Tc00.1047053510187.480, Phosphomannomutase in Trypanosoma cruzi

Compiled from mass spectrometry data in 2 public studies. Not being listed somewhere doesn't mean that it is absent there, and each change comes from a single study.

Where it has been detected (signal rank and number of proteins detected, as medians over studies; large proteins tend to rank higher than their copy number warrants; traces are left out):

- epimastigotes: no. 450 of 7500 (1 study)
- amastigotes: no. 570 of 4700 (1 study)
- trypomastigotes: no. 570 of 3400 (1 study)
- cultured cells: no. 780 of 1900 (1 study)
- cultured cells: no. 1200 of 1900 (1 study)